**yvyD, Ribosome hibernation promotion factor, Bacillus subtilis**

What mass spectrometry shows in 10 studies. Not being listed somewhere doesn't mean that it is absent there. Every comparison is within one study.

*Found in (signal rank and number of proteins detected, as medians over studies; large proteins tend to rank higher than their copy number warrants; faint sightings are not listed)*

pellicle biofilm	#140 of 2500 (1 study)
cultured cells	#410 of 1700 (7 studies, 120 to 830)
spores and germinating cells	#560 of 1500 (1 study)

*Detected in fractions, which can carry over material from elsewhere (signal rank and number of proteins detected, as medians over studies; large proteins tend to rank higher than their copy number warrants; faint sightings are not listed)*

cultured cells, cytosol	#180 of 800 (1 study)

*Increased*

crude membrane fraction of Bacillus subtilis 168 carrying pRAG3::isaA grown in LB medium; subtilin-induced IsaA production (2 h) vs non-induced: quantified only in IsaA induced (n=3)
Bacillus subtilis PY79 wild-type cells; 3% ethanol (60 min) vs untreated: 19x (n=3)
Bacillus subtilis PY79 cells with clean deletion of rsbRA-rsbS and all other stressosome components; 3% ethanol (60 min) vs untreated, in stressosome deletion strain: 15x (n=3)
Bacillus subtilis PY79 cells with stop codons in rsbRA and rsbS and deletion of other stressosome components; 3% ethanol (60 min) vs untreated, in rsbRA/rsbS stop-codon strain: 45x (n=3)
Bacillus subtilis cultures grown in LB medium at 37 °C; 60 min at 54 °C vs before heat shock, wild type: 2.7x (n=3)
Bacillus subtilis cultures grown in LB medium at 37 °C; 30 min at 54 °C vs before heat shock, ymcA deletion: 1.6x (n=3)
Bacillus subtilis cultures grown in LB medium at 37 °C; 60 min at 54 °C vs before heat shock, ymcA deletion: 2.4x (n=3)
Bacillus subtilis 168 cells grown in LB; transition phase vs late exponential phase, wild type: 15x (n=4)
Bacillus subtilis 168 cells grown in LB; transition phase vs late exponential phase, ymcA deletion: 9.9x (n=4)
Bacillus subtilis 168 cells grown in LB; transition phase vs late exponential phase, (p)ppGpp0 mutant: 16x (n=4)
Bacillus subtilis 168 cells grown in LB; transition phase vs late exponential phase, (p)ppGpp0 ymcA double mutant: 13x (n=4)

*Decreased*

Bacillus subtilis 168 cells grown in LB; ymcA deletion vs (p)ppGpp0 parent, late exponential phase: 1.7x (n=4)
pellicle biofilm of Bacillus subtilis NCIB 3610; 20 h vs 8 h of biofilm growth: 1.7x (n=3)